== Gallus gallus VAMP7 (Vesicle-associated membrane protein 7) [Q5ZL74] ==

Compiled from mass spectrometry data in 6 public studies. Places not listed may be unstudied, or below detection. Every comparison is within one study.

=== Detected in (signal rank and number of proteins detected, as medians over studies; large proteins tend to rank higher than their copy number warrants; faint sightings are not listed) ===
DF-1 cells (Gallus gallus with Infectious bursal disease virus)	rank 1900 of 2900 (1 study)
brain	rank 3000 of 6300 (1 study)
midbrain	rank 3100 of 5800 (1 study)
bursa of Fabricius (Gallus gallus with Reticuloendotheliosis virus)	rank 3400 of 5600 (1 study)
liver	rank 3400 of 5300 (1 study)
DT40 cells	rank 4100 of 6100 (1 study)